# Chlamydomonas reinhardtii IDS1 (4-hydroxy-3-methylbut-2-enyl diphosphate reductase)

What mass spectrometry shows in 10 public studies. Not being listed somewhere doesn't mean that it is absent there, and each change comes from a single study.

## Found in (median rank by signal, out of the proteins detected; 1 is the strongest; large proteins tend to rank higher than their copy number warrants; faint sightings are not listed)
cultured cells [no. 490 of 1900 (9 studies, middle half 330 to 610)]

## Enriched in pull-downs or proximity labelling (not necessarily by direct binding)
HA-tagged uL5 pull-down (chloramphenicol) vs untagged control pull-down, in anti-HA pull-downs from Chlamydomonas reinhardtii cells: 6.4× (n=3)
HA-tagged uS3 pull-down (chloramphenicol) vs wild-type untagged control pull-down, in anti-HA pull-downs from Chlamydomonas reinhardtii cells: 30× (n=3)